Title: Ftdc1, Ferritin in Mus musculus [Q3UWK9]

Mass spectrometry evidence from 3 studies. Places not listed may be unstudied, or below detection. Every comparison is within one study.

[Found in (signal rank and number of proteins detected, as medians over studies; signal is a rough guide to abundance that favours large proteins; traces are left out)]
oocytes and preimplantation embryos  #150 of 2600 (1 study)
mini-oocytes  #510 of 6000 (1 study)
full-grown oocytes  #970 of 4200 (1 study)

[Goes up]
oocytes isolated from mouse ovaries; postnatal day 5 vs day 2: 16-fold (n=6)
oocytes isolated from mouse ovaries; postnatal day 10 vs day 5: 7.5-fold (n=6)
oocytes isolated from mouse ovaries; postnatal day 15 vs day 10: 5.3-fold (n=6)

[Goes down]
oocyte-like cells (mini-oocytes) induced in culture from mouse embryonic stem cells vs fully grown oocytes collected from ovaries of mice; 8F mini-oocytes (day 21) vs in vivo fully grown oocytes: quantified only in In vivo oocytes (n=3)